Uncharacterized protein C1D4.02c (SPAC1D4.02c), Schizosaccharomyces pombe

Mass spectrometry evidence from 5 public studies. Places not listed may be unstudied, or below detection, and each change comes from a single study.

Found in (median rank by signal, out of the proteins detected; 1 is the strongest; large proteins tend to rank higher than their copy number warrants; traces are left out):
- cultured cells	no. 1600 of 3000 (2 studies, 1100 to 2100)

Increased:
- thiamine (3 h, slp1 repression) vs no thiamine (3 h) [fission yeast p41-nmt1:slp1 cells grown in EMM]: 1.6-fold (n=4)
- thiamine (4 h, slp1 repression) vs 0 h [fission yeast p41-nmt1:slp1 cells grown in EMM]: 2-fold (n=4)
- thiamine (5 h, slp1 repression) vs 0 h [fission yeast p41-nmt1:slp1 cells grown in EMM]: 1.9-fold (n=4)
- thiamine (6 h, slp1 repression) vs 0 h [fission yeast p41-nmt1:slp1 cells grown in EMM]: 2.4-fold (n=4)
- phosphate-free medium for 4 h vs before starvation [Schizosaccharomyces pombe whole-cell lysates]: 1.3-fold
- phosphate-free medium for 8 h vs before starvation [Schizosaccharomyces pombe whole-cell lysates]: 1.4-fold
- phosphate-free medium for 12 h vs before starvation [Schizosaccharomyces pombe whole-cell lysates]: 1.3-fold
- phosphate starvation for 12 h vs phosphate-replete medium [culture medium of Schizosaccharomyces pombe cells grown in defined synthetic medium for 12 h]: 6.5-fold (n=3)